## ITGB4, Integrin beta in Cavia porcellus [A0A286XLM1]

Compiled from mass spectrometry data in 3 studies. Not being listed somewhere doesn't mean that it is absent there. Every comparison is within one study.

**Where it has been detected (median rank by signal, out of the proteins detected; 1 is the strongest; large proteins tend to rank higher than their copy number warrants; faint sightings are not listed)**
• cochlea: #450 of 1300 (1 study)
• sclera: #1200 of 6100 (1 study)
• choroid: #1900 of 6700 (1 study)

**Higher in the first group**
• left ventricle free wall of guinea pig hearts | aortic constriction plus isoproterenol heart failure vs sham control | 1.3× (n=4)